SMARCA4 – SWI/SNF-related matrix-associated actin-dependent regulator of chromatin subfamily A member 4 in Bos taurus

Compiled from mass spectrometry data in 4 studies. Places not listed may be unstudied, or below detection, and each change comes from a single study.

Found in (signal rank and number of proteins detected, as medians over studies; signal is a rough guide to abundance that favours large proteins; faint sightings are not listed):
- blastocyst | rank 650 of 2000 (1 study)
- MDBK cells | rank 1300 of 3100 (1 study)
- MDBK cells (Bos taurus with Caprine alphaherpesvirus 1) | rank 1300 of 3100 (1 study)
- granulosa cells | rank 2600 of 4100 (1 study)
- myoblasts | rank 3100 of 4800 (1 study)